# TG 14:0_16:2_18:1

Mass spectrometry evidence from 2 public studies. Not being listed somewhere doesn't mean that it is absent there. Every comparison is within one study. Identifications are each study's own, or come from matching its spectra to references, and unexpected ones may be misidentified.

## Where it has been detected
* blood plasma (Homo sapiens) [1 study]
* lung (Mus musculus) [1 study]
* lung (Mus musculus with Mycobacterium tuberculosis) [1 study]